# Bacillus subtilis Group 2 truncated hemoglobin YjbI (yjbI) [O31607]

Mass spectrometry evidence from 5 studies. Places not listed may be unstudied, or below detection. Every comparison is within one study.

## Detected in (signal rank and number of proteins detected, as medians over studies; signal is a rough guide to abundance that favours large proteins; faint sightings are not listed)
* cultured cells	rank 1000 of 1700 (3 studies, 980 to 1000)
* pellicle biofilm	rank 1500 of 2500 (1 study)

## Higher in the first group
* Bacillus subtilis PY79 wild-type cells | 3% ethanol (60 min) vs untreated | 3.1× (n=3)
* Bacillus subtilis PY79 cells with clean deletion of rsbRA-rsbS and all other stressosome components | 3% ethanol (60 min) vs untreated, in stressosome deletion strain | 6.2× (n=3)
* Bacillus subtilis PY79 cells with stop codons in rsbRA and rsbS and deletion of other stressosome components | 3% ethanol (60 min) vs untreated, in rsbRA/rsbS stop-codon strain | 4.9× (n=3)
* Bacillus subtilis cultures grown in LB medium at 37 °C | 15 min at 54 °C vs before heat shock, ymcA deletion | 7.1× (n=3)
* Bacillus subtilis cultures grown in LB medium at 37 °C | 30 min at 54 °C vs before heat shock, ymcA deletion | 6× (n=3)
* Bacillus subtilis cultures grown in LB medium at 37 °C | 60 min at 54 °C vs before heat shock, ymcA deletion | 7.7× (n=3)
* Bacillus subtilis cultures grown in LB medium at 37 °C | ymcA deletion vs wild type, 60 min after shift to 54 °C | 3.9× (n=3)

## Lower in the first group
* Bacillus subtilis PY79 cells with clean deletion of rsbRA-rsbS and all other stressosome components vs Bacillus subtilis PY79 wild-type cells | stressosome component deletion vs wild type, untreated | 1.9× (n=3)
* Bacillus subtilis PY79 cells with stop codons in rsbRA and rsbS and deletion of other stressosome components vs Bacillus subtilis PY79 wild-type cells | rsbRA and rsbS stop codons with other stressosome component deletions vs wild type, untreated | 1.9× (n=3)